Title: Uncharacterized vacuolar membrane protein YML018C (YML018C) in Saccharomyces cerevisiae

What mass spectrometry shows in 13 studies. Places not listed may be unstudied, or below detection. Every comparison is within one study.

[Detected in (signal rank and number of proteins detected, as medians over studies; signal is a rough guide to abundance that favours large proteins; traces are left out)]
cultured cells; rank 2200 of 4000 (6 studies, 1300 to 3200)

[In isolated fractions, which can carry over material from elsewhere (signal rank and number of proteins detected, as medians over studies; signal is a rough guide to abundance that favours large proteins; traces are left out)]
cultured cells, vacuolar membrane; rank 450 of 2600 (1 study)

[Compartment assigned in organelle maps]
vacuole; yeast cells

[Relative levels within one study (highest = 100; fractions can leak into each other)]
fractions of cultured cells: 6,000 g pellet 100, 3,000 g pellet 35, 12,000 g pellet 34, 1,000 g pellet 19, down to 24,000 g pellet 11

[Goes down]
8 mM DTT (2 h) vs untreated [whole-cell homogenate of Saccharomyces cerevisiae (strain SSY122) cells grown in SCD medium]: 1.8x (n=3)

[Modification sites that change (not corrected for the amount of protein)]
S103 phosphorylation (Q03730): nitrogen starvation vs exponential growth, wild type [Saccharomyces cerevisiae wild-type cells grown in synthetic dextrose complete medium]: 1.7x lower (n=6)
S93 phosphorylation (Q03730): 8 days of starvation vs exponential growth, both untreated [Saccharomyces cerevisiae cells grown in SD medium]: 3.4x higher (n=3)
S93 phosphorylation (Q03730): starvation vs exponential growth [Saccharomyces cerevisiae BY4741 cells]: 2.9x higher (n=2)
S98 phosphorylation (Q03730): starvation vs exponential growth [Saccharomyces cerevisiae BY4741 cells]: 6.7x lower (n=2)